## Cytochrome c oxidase assembly factor (TCDM_00967), Trypanosoma cruzi [V5BQS4]

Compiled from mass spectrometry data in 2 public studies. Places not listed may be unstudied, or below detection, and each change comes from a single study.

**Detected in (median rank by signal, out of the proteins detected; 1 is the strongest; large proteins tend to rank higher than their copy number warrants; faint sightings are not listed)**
* cultured cells | #960 of 3400 (2 studies, 900 to 1000)
* cultured cells (Trypanosoma cruzi with Rattus norvegicus) | #1300 of 3100 (1 study)

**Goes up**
* metacyclic trypomastigotes vs epimastigotes, in Trypanosoma cruzi Sylvio X10 metacyclic trypomastigotes purified from culture vs Trypanosoma cruzi Sylvio X10 epimastigotes from axenic culture: 1.6x (n=4)

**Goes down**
* cell-derived trypomastigotes vs epimastigotes, in Trypanosoma cruzi Sylvio X10 cell culture-derived trypomastigotes from infected H9-C2 cardiomyocyte cultures vs Trypanosoma cruzi Sylvio X10 epimastigotes from axenic culture: 2x (n=4)